## Transcriptional repressor NrdR (nrdR), Clostridioides difficile [Q182X3]

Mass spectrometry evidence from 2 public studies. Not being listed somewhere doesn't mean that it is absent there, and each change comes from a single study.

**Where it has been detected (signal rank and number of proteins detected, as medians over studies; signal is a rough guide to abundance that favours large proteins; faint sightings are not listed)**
• spores  #730 of 1100 (1 study)
• cultured cells  #1000 of 1900 (1 study)

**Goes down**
• co-culture with Agathobacter rectalis vs mono-culture — Clostridioides difficile 630 grown anaerobically in mGAM medium — 1.6× (n=4)